Title: Danio rerio Nucleosome assembly protein 1-like 4a (nap1l4a)

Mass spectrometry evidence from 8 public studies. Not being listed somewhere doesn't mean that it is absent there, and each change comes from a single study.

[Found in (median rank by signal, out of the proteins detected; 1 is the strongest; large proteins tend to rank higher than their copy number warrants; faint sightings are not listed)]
larval trunk  #230 of 5700 (1 study)
embryo  #250 of 2700 (2 studies, 220 to 280)
endothelial cells  #640 of 2000 (1 study)
atrium  #1100 of 5300 (1 study)
sperm  #1200 of 4700 (1 study)
ventricle  #1200 of 5000 (1 study)
liver  #1800 of 5200 (1 study)
eye  #1900 of 2700 (1 study)